## rps19e, 30S ribosomal protein S19e in Methanococcus maripaludis

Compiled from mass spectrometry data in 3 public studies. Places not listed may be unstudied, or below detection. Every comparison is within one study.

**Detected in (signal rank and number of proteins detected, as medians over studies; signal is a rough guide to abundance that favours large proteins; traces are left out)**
* cultured cells (Methanococcus maripaludis with Desulfovibrio vulgaris); no. 95 of 3000 (1 study)
* cultured cells; no. 140 of 730 (3 studies, 20 to 180)

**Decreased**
* HR2 coculture sample 1000 vs ancestral coculture, in syntrophic coculture of Methanococcus maripaludis and Desulfovibrio vulgaris: 1.9x (n=5)